## Phospho-2-dehydro-3-deoxyheptonate aldolase, tyrosine-inhibited (ARO4), Saccharomyces cerevisiae

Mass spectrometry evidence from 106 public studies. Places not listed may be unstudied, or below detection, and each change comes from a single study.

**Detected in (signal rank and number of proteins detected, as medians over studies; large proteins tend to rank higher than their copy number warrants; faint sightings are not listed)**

• cultured cells; rank 230 of 2800 (96 studies, middle half 170 to 350)
• colonies; rank 260 of 2500 (1 study)
• meiotic cells; rank 480 of 2600 (1 study)
• yeast bread (Triticum aestivum with Saccharomyces cerevisiae); rank 930 of 1400 (1 study)

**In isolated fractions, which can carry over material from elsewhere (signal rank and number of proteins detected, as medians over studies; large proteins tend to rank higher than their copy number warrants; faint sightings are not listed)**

• cultured cells, crude membranes; rank 160 of 3500 (1 study)
• cultured cells, nucleus; rank 160 of 3300 (1 study)
• cultured cells, cytosol; rank 160 of 2600 (1 study)
• cultured cells, soluble fraction; rank 150 of 2200 (4 studies, 100 to 260)
• cultured cells, 24,000 g pellet; rank 370 of 3400 (1 study)
• cultured cells, 12,000 g pellet; rank 390 of 3600 (1 study)
• cultured cells, chromatin; rank 500 of 4300 (2 studies, 280 to 710)
• cultured cells, 3,000 g pellet; rank 490 of 3900 (1 study)
• cultured cells, 6,000 g pellet; rank 530 of 4000 (1 study)
• cultured cells, 1,000 g pellet; rank 520 of 3900 (1 study)
• cultured cells, insoluble fraction; rank 490 of 3000 (2 studies, 480 to 500)
• cultured cells, monosome fraction F1; rank 300 of 1000 (1 study)
• cultured cells, mitochondria; rank 700 of 3300 (2 studies, 650 to 740)
• cultured cells, 78,000 g pellet; rank 660 of 2800 (1 study)

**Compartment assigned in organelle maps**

• cytosol; yeast cells

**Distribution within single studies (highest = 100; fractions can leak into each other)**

• fractions of cultured cells: whole 100, crude membranes 87, ER membranes, Rtn1 immunoisolation 15, carbonate-washed membranes 9
• fractions of cultured cells: 100 kDa filter retentate 100, 50 kDa filter retentate 98, 30 kDa filter retentate 15
• fractions of cultured cells: cytosol 100, 3,000 g pellet 26, 1,000 g pellet 22, 6,000 g pellet 21, down to 78,000 g pellet 8

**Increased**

• 24 h vs start of fermentation — Saccharomyces cerevisiae yeast cells in beer fermentation — 1.6x (n=2)
• 46 °C for 30 min vs 25 °C — soluble fraction of Saccharomyces cerevisiae cultures — 1.7x (n=3)
• Zeocin vs untreated, in wild-type cells — chromatin fraction of alpha-factor G1-arrested Saccharomyces cerevisiae cells — 1.3x (n=3)
• 42 °C for 60 min vs 25 °C, Hsf1-depleted Msn2/4-deleted cells — Saccharomyces cerevisiae cells — 2.1x (n=3)
• 37 °C for 60 min vs 25 °C, Hsf1-depleted Msn2/4-deleted cells — Saccharomyces cerevisiae cells — 1.6x (n=3)
• Hsf1 depletion with Msn2/Msn4 deletion vs wild type, at 37 °C for 60 min — Saccharomyces cerevisiae cells — 1.6x (n=3)
• 42 °C for 30 min vs 25 °C, control strain — Saccharomyces cerevisiae anchor-away strain cells — 1.5x (n=3); this study has 2 more such comparisons
• desiccated and rehydrated soluble fraction vs total lysate — clarified lysate of Saccharomyces cerevisiae BY4742 cells from log-phase culture — 2.6x (n=3)
• oleate vs glucose as carbon source — whole cells of Saccharomyces cerevisiae strain BY4741 — 1.5x (n=4)

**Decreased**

• tunicamycin (4 h) vs untreated — wild-type Saccharomyces cerevisiae cells grown in SCD medium — 2.2x (n=4)
• tunicamycin (4 h) vs untreated, in rpn4 deletion cells — wild-type Saccharomyces cerevisiae cells grown in SCD medium — 1.6x (n=4)
• nitrogen limitation (C/N 30) vs carbon limitation — Saccharomyces cerevisiae chemostat cultures at dilution rate 0.2 per hour — 1.5x (n=2)
• nitrogen limitation (C/N 50) vs carbon limitation — Saccharomyces cerevisiae chemostat cultures at dilution rate 0.2 per hour — 1.5x (n=2)
• 0.45 mM H2O2 (15 min) vs untreated, monosome fraction — sucrose gradient fractions of formaldehyde-crosslinked cytoplasmic extracts from Saccharomyces cerevisiae BY4741 cells — 1.7x (n=4)
• 2 ug/ml tunicamycin (3 h) vs untreated — whole-cell homogenate of Saccharomyces cerevisiae (strain SSY122) cells grown in SCD medium — 1.6x (n=3)

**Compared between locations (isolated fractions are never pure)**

• Elo3-isolated ER membranes vs whole cell lysate — Saccharomyces cerevisiae cells expressing Elo3 bait grown in SCD complete medium — 4x lower (n=3)
• Rtn1-isolated ER membranes vs whole cell lysate — Saccharomyces cerevisiae cells expressing Rtn1 bait grown in SCD complete medium — 3.1x lower (n=3)

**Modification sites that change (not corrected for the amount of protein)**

• S2 phosphorylation (P32449): rapamycin for 1 h vs untreated, in npr1 deletion cells — Saccharomyces cerevisiae cells grown in synthetic dextrose complete medium — 2.8x higher (n=3)
• S2 phosphorylation (P32449): nitrogen starvation vs exponential growth, wild type — Saccharomyces cerevisiae wild-type cells grown in synthetic dextrose complete medium — 1.6x higher (n=6)